## Danio rerio copb1 (Coatomer subunit beta)

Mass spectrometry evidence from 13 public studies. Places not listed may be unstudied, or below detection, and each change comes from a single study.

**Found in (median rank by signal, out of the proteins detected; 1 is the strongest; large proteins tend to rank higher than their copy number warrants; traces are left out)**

  gastrointestinal tract — rank 88 of 1700 (1 study)
  retina — rank 210 of 1300 (1 study)
  PAC2 cells — rank 610 of 6400 (1 study)
  embryo — rank 600 of 5700 (2 studies, 470 to 730)
  sperm — rank 660 of 4700 (1 study)
  larva — rank 810 of 3700 (2 studies, 610 to 1000)
  liver — rank 1100 of 5200 (1 study)
  atrium — rank 1200 of 5300 (1 study)
  ventricle — rank 1200 of 5000 (1 study)
  larval trunk — rank 1300 of 5700 (1 study)
  eye — rank 1200 of 2700 (1 study)
  endothelial cells — rank 1100 of 2000 (1 study)